**PF3D7_1355600 PhIL1 interacting protein PIP1, Plasmodium falciparum [Q8IDE6]**

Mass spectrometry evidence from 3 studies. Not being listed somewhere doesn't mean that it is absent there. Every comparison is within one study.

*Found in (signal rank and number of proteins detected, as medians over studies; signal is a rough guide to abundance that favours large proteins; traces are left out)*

* cultured cells — #360 of 4100 (1 study)
* gametocytes — #480 of 4300 (1 study)
* stage V gametocytes — #1300 of 2300 (1 study)

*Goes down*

* Plasmodium falciparum gametocytes in cultured human red blood cells; GD1 knockout vs wild type, day 3: 2.7× (n=5)
* Plasmodium falciparum gametocytes in cultured human red blood cells; GD1 knockout vs wild type, day 5: 3.5× (n=5)
* Plasmodium falciparum IGP2 gametocytes in cultured human red blood cells; DPL deletion vs wild type, day 9: 1.6× (n=4)

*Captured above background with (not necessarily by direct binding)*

* streptavidin pull-downs from Plasmodium falciparum PfPhIL1-BirA-GFP blood-stage parasites vs streptavidin pull-downs from Plasmodium falciparum 3D7 blood-stage parasites; PhIL1-BirA-GFP with biotin vs wild-type 3D7 with biotin: 8.5× (n=2)